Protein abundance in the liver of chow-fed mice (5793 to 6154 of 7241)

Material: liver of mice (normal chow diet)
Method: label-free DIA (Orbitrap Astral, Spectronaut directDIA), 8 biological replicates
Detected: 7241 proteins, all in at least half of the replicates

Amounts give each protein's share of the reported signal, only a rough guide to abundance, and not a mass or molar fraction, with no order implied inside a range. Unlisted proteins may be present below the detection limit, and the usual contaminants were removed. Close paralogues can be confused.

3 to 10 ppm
Aar2 – Protein AAR2 homolog
Abl1 – Tyrosine-protein kinase ABL1
Ace – Angiotensin-converting enzyme
Adarb1 – Double-stranded RNA-specific editase 1
Adat1 – tRNA-specific adenosine deaminase 1
Adgre1 – Adhesion G protein-coupled receptor E1
Adissp – Adipose-secreted signaling protein
Aebp1 – Adipocyte enhancer-binding protein 1
Agap3 – Arf-GAP with GTPase, ANK repeat and PH domain-containing protein 3
Agpat5 – 1-acyl-sn-glycerol-3-phosphate acyltransferase epsilon
Ahr – Aryl hydrocarbon receptor
Akap8l – A-kinase anchor protein 8-like
Aktip – AKT-interacting protein
Anapc5 – Anaphase-promoting complex subunit 5
Ankrd27 – Ankyrin repeat domain-containing protein 27
Ap1g2 – AP-1 complex subunit gamma-like 2
Ap4e1 – AP-4 complex subunit epsilon-1
Arhgap25 – Rho GTPase-activating protein 25
Arhgef18 – Rho guanine nucleotide exchange factor 18
Arhgef2 – Rho guanine nucleotide exchange factor 2
Arhgef37 – Rho guanine nucleotide exchange factor 37
Arl6ip4 – ADP-ribosylation factor-like protein 6-interacting protein 4
Armcx3 – Armadillo repeat-containing X-linked protein 3
Asf1a – Histone chaperone ASF1A
Atad2 – ATPase family AAA domain-containing protein 2
Atg101 – Autophagy-related protein 101
Atrn – Attractin
B3galt1 – Beta-1,3-galactosyltransferase 1
Bad – Bcl2-associated agonist of cell death
Basp1 – Brain acid soluble protein 1
Bcat2 – Branched-chain-amino-acid aminotransferase, mitochondrial
Bcl10 – B-cell lymphoma/leukemia 10
Bco1 – Beta,beta-carotene 15,15'-dioxygenase
Bloc1s4 – Biogenesis of lysosome-related organelles complex 1 subunit 4
Bmp2k – BMP-2-inducible protein kinase
Borcs6 – BLOC-1-related complex subunit 6
Borcs7 – BLOC-1-related complex subunit 7
C1qa – Complement C1q subcomponent subunit A
C9orf72 – Guanine nucleotide exchange factor C9orf72 homolog
Cactin – Splicing factor Cactin
Calcoco1 – Calcium-binding and coiled-coil domain-containing protein 1
Calcrl – Calcitonin gene-related peptide type 1 receptor
Carmil1 – F-actin-uncapping protein LRRC16A
Cavin3 – Caveolae-associated protein 3
Cblc – E3 ubiquitin-protein ligase CBL-C
Ccdc12 – Coiled-coil domain-containing protein 12
Ccdc50 – Coiled-coil domain-containing protein 50
Ccnt2 – Cyclin-T2
Cd5l – CD5 antigen-like
Cdc27 – Cell division cycle protein 27 homolog
Cdc42ep1 – Cdc42 effector protein 1
Cdk4 – Cyclin-dependent kinase 4
Cebpb – CCAAT/enhancer-binding protein beta
Cel – Bile salt-activated lipase
Chchd6 – MICOS complex subunit Mic25
Chia – Acidic mammalian chitinase
Clcn5 – H(+)/Cl(-) exchange transporter 5
Clec1b – C-type lectin domain family 1 member B
Cmss1 – Protein CMSS1
Col2a1 – Collagen alpha-1(II) chain
Col3a1 – Collagen alpha-1(III) chain
Colec11 – Collectin-11
Cpa1 – Carboxypeptidase A1
Cpa3 – Mast cell carboxypeptidase A
Cptp – Ceramide-1-phosphate transfer protein
Crtc2 – CREB-regulated transcription coactivator 2
Cttnbp2nl – CTTNBP2 N-terminal-like protein
Ctu1 – Cytoplasmic tRNA 2-thiolation protein 1
Cyp2b19 – Cytochrome P450 2B19
Dbn1 – Drebrin
Dcun1d2 – DCN1-like protein 2
Dda1 – DET1- and DDB1-associated protein 1
Ddx20 – Probable ATP-dependent RNA helicase DDX20
Ddx28 – Probable ATP-dependent RNA helicase DDX28
Dennd11 – DENN domain-containing protein 11
Dgcr8 – Microprocessor complex subunit DGCR8
Dhx57 – Putative ATP-dependent RNA helicase DHX57
Dmac2 – Distal membrane-arm assembly complex protein 2
Dmap1 – DNA methyltransferase 1-associated protein 1
Dnajc17 – DnaJ homolog subfamily C member 17
Dnajc30 – DnaJ homolog subfamily C member 30, mitochondrial
Dnajc9 – DnaJ homolog subfamily C member 9
Dock6 – Dedicator of cytokinesis protein 6
Dph7 – Diphthine methyltransferase
Dqx1 – ATP-dependent RNA helicase homolog DQX1
Dus1l – tRNA-dihydrouridine(16/17) synthase [NAD(P)(+)]-like
Efemp1 – EGF-containing fibulin-like extracellular matrix protein 1
Egln1 – Egl nine homolog 1
Eif2ak3 – Eukaryotic translation initiation factor 2-alpha kinase 3
Eml1 – Echinoderm microtubule-associated protein-like 1
Eola1 – Protein EOLA1
Exd2 – Exonuclease 3'-5' domain-containing protein 2
Extl2 – Exostosin-like 2
Eya3 – Protein phosphatase EYA3
Fam107b – Protein FAM107B
Fam241a – Uncharacterized protein FAM241A
Fcgr1 – High affinity immunoglobulin gamma Fc receptor I
Fgfr1op2 – FGFR1 oncogene partner 2 homolog
Fhl3 – Four and a half LIM domains protein 3
Fkbp7 – Peptidyl-prolyl cis-trans isomerase FKBP7
Flt4 – Vascular endothelial growth factor receptor 3
Fnbp1l – Formin-binding protein 1-like
Fndc3b – Fibronectin type III domain-containing protein 3B
Foxo1 – Forkhead box protein O1
Gbp3 – Guanylate-binding protein 3
Gga3 – ADP-ribosylation factor-binding protein GGA3
Ggps1 – Geranylgeranyl pyrophosphate synthase
Gimap8 – GTPase IMAP family member 8
Gle1 – mRNA export factor GLE1
Glt8d1 – Glycosyltransferase 8 domain-containing protein 1
Gltp – Glycolipid transfer protein
Gnao1 – Guanine nucleotide-binding protein G(o) subunit alpha
Gnl3l – Guanine nucleotide-binding protein-like 3-like protein
Golga1 – Golgin subfamily A member 1
Gp1ba – Platelet glycoprotein Ib alpha chain
Gp5 – Platelet glycoprotein V
Gpatch8 – G patch domain-containing protein 8
Gpr180 – Integral membrane protein GPR180
Grpel2 – GrpE protein homolog 2, mitochondrial
Gtf2h4 – General transcription factor IIH subunit 4
Hddc2 – 5'-deoxynucleotidase HDDC2
Heatr5a – HEAT repeat-containing protein 5A
Herpud2 – Homocysteine-responsive endoplasmic reticulum-resident ubiquitin-like domain member 2 protein
Hip1 – Huntingtin-interacting protein 1
Hps4 – BLOC-3 complex member HPS4
Hpse – Heparanase
Hscb – Iron-sulfur cluster co-chaperone protein HscB
Ifi203 – Interferon-activable protein 203
Ift20 – Intraflagellar transport protein 20 homolog
Ift25 – Intraflagellar transport protein 25 homolog
Ift27 – Intraflagellar transport protein 27 homolog
Igkv5-48 – Immunoglobulin kappa variable 5-48
Igsf8 – Immunoglobulin superfamily member 8
Ikbke – Inhibitor of nuclear factor kappa-B kinase subunit epsilon
Il6ra – Interleukin-6 receptor subunit alpha
Ilrun – Protein ILRUN
Immp1l – Mitochondrial inner membrane protease subunit 1
Impact – Protein IMPACT
Ints2 – Integrator complex subunit 2
Iqcb1 – IQ calmodulin-binding motif-containing protein 1
Irak1 – Interleukin-1 receptor-associated kinase 1
Irak4 – Interleukin-1 receptor-associated kinase 4
Irgm2 – Immunity-related GTPase family M protein 2
Itga7 – Integrin alpha-7
Jmy – Junction-mediating and -regulatory protein
Kcnj8 – ATP-sensitive inward rectifier potassium channel 8
Kdm1b – Lysine-specific histone demethylase 1B
Khnyn – Protein KHNYN
Kit – Mast/stem cell growth factor receptor Kit
Klhdc4 – Kelch domain-containing protein 4
Kpna4 – Importin subunit alpha-3
Lacc1 – Purine nucleoside phosphorylase LACC1
Lage3 – EKC/KEOPS complex subunit Lage3
Lamb1 – Laminin subunit beta-1
Lgr4 – Leucine-rich repeat-containing G-protein coupled receptor 4
Lipt2 – Octanoyl-[acyl-carrier-protein]:protein N-octanoyltransferase LIPT2, mitochondrial
Lmcd1 – LIM and cysteine-rich domains protein 1
Lnx2 – Ligand of Numb protein X 2
Loxl1 – Lysyl oxidase homolog 1
Lpcat1 – Lysophosphatidylcholine acyltransferase 1
Lrch3 – DISP complex protein LRCH3
Lrch4 – Leucine-rich repeat and calponin homology domain-containing protein 4
Lrrc58 – Leucine-rich repeat-containing protein 58
Lztr1 – Leucine-zipper-like transcriptional regulator 1
Mak16 – Protein MAK16 homolog
Mapk12 – Mitogen-activated protein kinase 12
Mapk8 – Mitogen-activated protein kinase 8
Mapt – Microtubule-associated protein tau
Mb21d2 – Nucleotidyltransferase MB21D2
Mblac1 – Metallo-beta-lactamase domain-containing protein 1
Mcm4 – DNA replication licensing factor MCM4
Med1 – Mediator of RNA polymerase II transcription subunit 1
Med16 – Mediator of RNA polymerase II transcription subunit 16
Med24 – Mediator of RNA polymerase II transcription subunit 24
Mettl1 – tRNA (guanine-N(7)-)-methyltransferase
Mfge8 – Lactadherin
Mfsd8 – Major facilitator superfamily domain-containing protein 8
Mlh1 – DNA mismatch repair protein Mlh1
Mlst8 – Target of rapamycin complex subunit LST8
Mnat1 – CDK-activating kinase assembly factor MAT1
Mon1b – Vacuolar fusion protein MON1 homolog B
Morc3 – MORC family CW-type zinc finger protein 3
Mphosph6 – M-phase phosphoprotein 6
Mpzl2 – Myelin protein zero-like protein 2
Mrpl54 – Large ribosomal subunit protein mL54
Msr1 – Macrophage scavenger receptor types I and II
Mta3 – Metastasis-associated protein MTA3
Mterf2 – Transcription termination factor 2, mitochondrial
Mtmr14 – Phosphatidylinositol-3,5-bisphosphate 3-phosphatase MTMR14
Mxra7 – Matrix-remodeling-associated protein 7
Myh2 – Myosin-2
Mzt1 – Mitotic-spindle organizing protein 1
N4bp2l1 – NEDD4-binding protein 2-like 1
Nat1 – Arylamine N-acetyltransferase 1
Ncbp2 – Nuclear cap-binding protein subunit 2
Ncf4 – Neutrophil cytosol factor 4
Nck2 – Cytoplasmic protein NCK2
Ndc1 – Nucleoporin NDC1
Necab1 – N-terminal EF-hand calcium-binding protein 1
Neu2 – Sialidase-2
Neu3 – Sialidase-3
Nfatc1 – Nuclear factor of activated T-cells, cytoplasmic 1
Nfkb2 – Nuclear factor NF-kappa-B p100 subunit
Ngrn – Neugrin
Nip7 – 60S ribosome subunit biogenesis protein NIP7 homolog
Nle1 – Notchless protein homolog 1
Noc2l – Nucleolar complex protein 2 homolog
Noc3l – Nucleolar complex protein 3 homolog
Nol10 – Nucleolar protein 10
Nr1h3 – Oxysterols receptor LXR-alpha
Nsd3 – Histone-lysine N-methyltransferase NSD3
Nt5dc3 – 5'-nucleotidase domain-containing protein 3
Ntan1 – Protein N-terminal asparagine amidohydrolase
Nudt1 – Oxidized purine nucleoside triphosphate hydrolase
Nup188 – Nucleoporin NUP188
Nxn – Nucleoredoxin
Oit3 – Oncoprotein-induced transcript 3 protein
Osgepl1 – tRNA N6-adenosine threonylcarbamoyltransferase, mitochondrial
P01630 – Ig kappa chain V-II region 7S34.1
Pard6b – Partitioning defective 6 homolog beta
Pawr – PRKC apoptosis WT1 regulator protein
Pcm1 – Pericentriolar material 1 protein
Pcnx3 – Pecanex-like protein 3
Pde4c – 3',5'-cyclic-AMP phosphodiesterase 4C
Pde4d – 3',5'-cyclic-AMP phosphodiesterase 4D
Pde4dip – Myomegalin
Pdss2 – All trans-polyprenyl-diphosphate synthase PDSS2
Phf14 – PHD finger protein 14
Pip4k2a – Phosphatidylinositol 5-phosphate 4-kinase type-2 alpha
Pip5k1c – Phosphatidylinositol 4-phosphate 5-kinase type-1 gamma
Pla2g7 – Platelet-activating factor acetylhydrolase
Plaat3 – Phospholipase A and acyltransferase 3
Plcl2 – Inactive phospholipase C-like protein 2
Plekhg3 – Pleckstrin homology domain-containing family G member 3
Plekhm1 – Pleckstrin homology domain-containing family M member 1
Plscr4 – Phospholipid scramblase 4
Plxnc1 – Plexin-C1
Pof1b – Protein POF1B
Pofut2 – GDP-fucose protein O-fucosyltransferase 2
Polr2j – DNA-directed RNA polymerase II subunit RPB11
Polr3f – DNA-directed RNA polymerase III subunit RPC6
Pomgnt2 – Protein O-linked-mannose beta-1,4-N-acetylglucosaminyltransferase 2
Ppip5k1 – Inositol hexakisphosphate and diphosphoinositol-pentakisphosphate kinase 1
Ppp1r11 – E3 ubiquitin-protein ligase PPP1R11
Prkab2 – 5'-AMP-activated protein kinase subunit beta-2
Ptpn12 – Tyrosine-protein phosphatase non-receptor type 12
R3hcc1 – R3H and coiled-coil domain-containing protein 1
R3hcc1l – Coiled-coil domain-containing protein R3HCC1L
Ralbp1 – RalA-binding protein 1
Rapgef5 – Rap guanine nucleotide exchange factor 5
Rasgrp2 – RAS guanyl-releasing protein 2
Rbm22 – Pre-mRNA-splicing factor RBM22
Renbp – N-acylglucosamine 2-epimerase
Rfc3 – Replication factor C subunit 3
Rgs3 – Regulator of G-protein signaling 3
Rnaseh2c – Ribonuclease H2 subunit C
Rnf149 – E3 ubiquitin-protein ligase RNF149
Rnf214 – RING finger protein 214
rp9 – Retinitis pigmentosa 9 protein homolog
Rps6ka5 – Ribosomal protein S6 kinase alpha-5
Rrp9 – U3 small nucleolar RNA-interacting protein 2
Rsrc1 – Serine/Arginine-related protein 53
Rtp3 – Receptor-transporting protein 3
Sdad1 – Protein SDA1 homolog
Sdhaf1 – Succinate dehydrogenase assembly factor 1, mitochondrial
Senp8 – Sentrin-specific protease 8
Serinc1 – Serine incorporator 1
Sesn1 – Sestrin-1
Sfswap – Splicing factor, suppressor of white-apricot homolog
Sgpp1 – Sphingosine-1-phosphate phosphatase 1
Shank3 – SH3 and multiple ankyrin repeat domains protein 3
Shb – SH2 domain-containing adapter protein B
Sipa1l1 – Signal-induced proliferation-associated 1-like protein 1
Sirpa – Tyrosine-protein phosphatase non-receptor type substrate 1
Slc15a3 – Solute carrier family 15 member 3
Slc17a4 – Probable small intestine urate exporter
Slc25a33 – Solute carrier family 25 member 33
Slc25a35 – Solute carrier family 25 member 35
Slc30a5 – Proton-coupled zinc antiporter SLC30A5
Slc30a6 – Zinc transporter 6
Slc38a10 – Solute carrier family 38 member 10
Slc4a2 – Anion exchange protein 2
Slc4a7 – Sodium bicarbonate cotransporter 3
Slc6a9 – Sodium- and chloride-dependent glycine transporter 1
Slc7a5 – Large neutral amino acids transporter small subunit 1
Slc7a7 – Y+L amino acid transporter 1
Smim11 – Small integral membrane protein 11
Smim12 – Small integral membrane protein 12
Snrk – SNF-related serine/threonine-protein kinase
Snrnp27 – U4/U6.U5 small nuclear ribonucleoprotein 27 kDa protein
Sparcl1 – SPARC-like protein 1
Specc1l – Cytospin-A
Spon2 – Spondin-2
Sptlc1 – Serine palmitoyltransferase 1
Stxbp5 – Syntaxin-binding protein 5
Sumf1 – Formylglycine-generating enzyme
Surf2 – Surfeit locus protein 2
Syk – Tyrosine-protein kinase SYK
Synm – Synemin
Syt1 – Synaptotagmin-1
Sytl4 – Synaptotagmin-like protein 4
Tada1 – Transcriptional adapter 1
Taf3 – Transcription initiation factor TFIID subunit 3
Taf5 – Transcription initiation factor TFIID subunit 5
Tarbp2 – RISC-loading complex subunit TARBP2
Tatdn3 – Putative deoxyribonuclease TATDN3
Tbc1d10b – TBC1 domain family member 10B
Tbl1x – F-box-like/WD repeat-containing protein TBL1X
Tbl1xr1 – F-box-like/WD repeat-containing protein TBL1XR1
Tcaf2 – TRPM8 channel-associated factor 2
Tcof1 – Treacle protein
Tdrp – Testis development-related protein
Tgfb1i1 – Transforming growth factor beta-1-induced transcript 1 protein
Tiam2 – Rho guanine nucleotide exchange factor TIAM2
Tlk1 – Serine/threonine-protein kinase tousled-like 1
Tlr3 – Toll-like receptor 3
Tmcc1 – Transmembrane and coiled-coil domains protein 1
Tmem132e – Transmembrane protein 132E
Tmem143 – Transmembrane protein 143
Tmem161b – Transmembrane protein 161B
Tmem41b – Transmembrane protein 41B
Tmem59 – Transmembrane protein 59
Tnnc2 – Troponin C, skeletal muscle
Tnnt3 – Troponin T, fast skeletal muscle
Tpcn1 – Two pore calcium channel protein 1
Tprg1l – Tumor protein p63-regulated gene 1-like protein
Trafd1 – TRAF-type zinc finger domain-containing protein 1
Trim32 – E3 ubiquitin-protein ligase TRIM32
Trpm6 – Transient receptor potential cation channel subfamily M member 6
Trub1 – Pseudouridylate synthase TRUB1
Tsr3 – 18S rRNA aminocarboxypropyltransferase
Ttc5 – Tetratricopeptide repeat protein 5
Ttyh2 – Protein tweety homolog 2
Tuba8 – Tubulin alpha-8 chain
Ube2v1 – Ubiquitin-conjugating enzyme E2 variant 1
Ubl3 – Ubiquitin-like protein 3
Ucp3 – Putative mitochondrial transporter UCP3
Ulk3 – Serine/threonine-protein kinase ULK3
Unc93b1 – Protein unc-93 homolog B1
Uqcc5 – Ubiquinol-cytochrome c reductase complex assembly factor 5
Utp14a – U3 small nucleolar RNA-associated protein 14 homolog A
Uxs1 – UDP-glucuronic acid decarboxylase 1
Vamp8 – Vesicle-associated membrane protein 8
Vil1 – Villin-1
Vmac – Vimentin-type intermediate filament-associated coiled-coil protein
Vps13b – Intermembrane lipid transfer protein VPS13B
Wdr24 – GATOR2 complex protein WDR24
Wdr33 – pre-mRNA 3' end processing protein WDR33
Wdr4 – tRNA (guanine-N(7)-)-methyltransferase non-catalytic subunit WDR4
Wdr46 – WD repeat-containing protein 46
Wdr47 – WD repeat-containing protein 47
Wdr55 – WD repeat-containing protein 55
Wdr59 – GATOR2 complex protein WDR59
Wwp2 – NEDD4-like E3 ubiquitin-protein ligase WWP2
Ylpm1 – YLP motif-containing protein 1
Zbp1 – Z-DNA-binding protein 1
Zbtb7a – Zinc finger and BTB domain-containing protein 7A
Zc3h13 – Zinc finger CCCH domain-containing protein 13
Zc3h14 – Zinc finger CCCH domain-containing protein 14
Zeb2 – Zinc finger E-box-binding homeobox 2
Znf281 – Zinc finger protein 281
Znf830 – Zinc finger protein 830